Calcium-binding tyrosine phosphorylation-regulated protein (Cabyr), Mus musculus [Q9D424]

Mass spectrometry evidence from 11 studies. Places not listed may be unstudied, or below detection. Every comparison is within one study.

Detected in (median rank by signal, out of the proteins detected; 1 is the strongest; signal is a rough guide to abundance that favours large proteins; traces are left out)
* sperm | rank 300 of 4200 (3 studies, 220 to 510)
* testis | rank 960 of 4000 (6 studies, 97 to 2700)
* round spermatids | rank 2700 of 6100 (2 studies, 1200 to 4200)

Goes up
* sorted male germ cells from mouse testis; round spermatids vs late diplotene spermatocytes: 5.1× (n=3)

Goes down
* testis of 11-month-old male mice; human aromatase overexpression (AROM+) vs wild type: 3.4× (n=3)